## MATN1 – Matrilin-1 in Homo sapiens

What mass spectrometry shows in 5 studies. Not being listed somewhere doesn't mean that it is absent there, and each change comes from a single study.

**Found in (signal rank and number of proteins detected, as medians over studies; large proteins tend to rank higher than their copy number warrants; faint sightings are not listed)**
* midbrain organoids: #630 of 6300 (1 study)
* NP/inner annulus fibrosus: #690 of 990 (1 study)
* skull: #2300 of 3300 (1 study)
* lung: #6600 of 9800 (2 studies, 5800 to 7300)